== BCAT1 – Branched-chain-amino-acid aminotransferase in Sus scrofa [A0A287AGX5] ==

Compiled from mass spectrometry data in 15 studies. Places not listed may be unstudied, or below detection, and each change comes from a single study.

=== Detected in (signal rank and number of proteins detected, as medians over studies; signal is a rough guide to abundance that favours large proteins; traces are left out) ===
- pancreas — rank 54 of 6500 (2 studies, 46 to 62)
- IPEC-J2 cells — rank 180 of 2000 (1 study)
- IPEC-J2 cells (Sus scrofa with Salmonella enterica) — rank 220 of 2100 (1 study)
- pancreatic ductal organoids — rank 840 of 8300 (1 study)
- articular cartilage — rank 320 of 520 (1 study)
- longissimus dorsi muscle — rank 1000 of 5100 (1 study)
- endometrium — rank 1100 of 5100 (1 study)
- distal colon — rank 890 of 3200 (1 study)
- cerebral cortex — rank 1100 of 4600 (1 study)
- caudate nucleus — rank 1500 of 5100 (1 study)
- peripheral blood mononuclear cells — rank 1300 of 2800 (1 study)
- proximal colon — rank 1400 of 3500 (1 study)
- pituitary gland — rank 2000 of 6400 (1 study)
- liver — rank 2100 of 5600 (1 study)
- anterior pituitary cells — rank 2200 of 6400 (1 study)
- kidney — rank 1700 of 3300 (1 study)
- lung — rank 3200 of 4600 (1 study)

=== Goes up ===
- born to hyperglycemic mothers vs born to normoglycemic mothers, in liver of 3-day-old wild-type piglets: 2-fold (n=9)

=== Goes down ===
- 6 months vs 0 months old, large-body Lijiang pigs, in longissimus dorsi muscle of large-body Lijiang pigs: 4.4-fold (n=3)

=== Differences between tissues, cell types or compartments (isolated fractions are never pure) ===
- jejunum vs proximal colon, in gastrointestinal mucus of adult pig: 1.4-fold lower (n=3)